Title: AHP3 – Histidine-containing phosphotransfer protein 3 in Arabidopsis thaliana [Q9SAZ5]

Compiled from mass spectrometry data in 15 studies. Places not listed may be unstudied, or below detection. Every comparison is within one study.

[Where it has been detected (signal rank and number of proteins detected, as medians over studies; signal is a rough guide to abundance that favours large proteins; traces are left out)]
- cell suspension culture  #1700 of 4800 (1 study)
- root  #2900 of 7100 (4 studies, 2600 to 3500)
- seedling  #2500 of 5000 (5 studies, 1800 to 3200)
- whole plant  #3400 of 7700 (2 studies, 3300 to 3400)
- seed  #4700 of 7800 (1 study)

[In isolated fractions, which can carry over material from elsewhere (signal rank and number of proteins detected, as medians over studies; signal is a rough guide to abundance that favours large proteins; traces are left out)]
- cell suspension culture, soluble fraction  #1600 of 6000 (1 study)

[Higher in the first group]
- imbibed (48 h) vs after-ripened seeds, monosomal fraction — seeds of Arabidopsis thaliana accession Col-0 — 3.9× (n=3)
- nitrogen starvation vs control with nitrogen — Arabidopsis thaliana Col-0 plants — 2× (n=4)
- nitrogen starvation vs control with nitrogen, in atg5 knockout — Arabidopsis thaliana plants — 1.6× (n=4)
- nitrogen starvation vs control with nitrogen, in atg7 knockout — Arabidopsis thaliana plants — 1.5× (n=4)

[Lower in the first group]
- 10 mM KNO3 vs 1 mM KNO3, in anac mutant — roots of 11-day-old Arabidopsis thaliana seedlings — 6.8× (n=3)
- Cvi-0 vs Col-0, imbibed seeds, monosomal fraction — seeds of Arabidopsis thaliana accession Cvi-0 vs seeds of Arabidopsis thaliana accession Col-0 — 2.7× (n=3)
- 150 mM NaCl for 2 days vs untreated, in Col-0 — seedlings of Arabidopsis thaliana Col-0 — 2.4× (n=3)
- carbon starvation vs control with carbon — Arabidopsis thaliana Col-0 plants — 1.5× (n=4)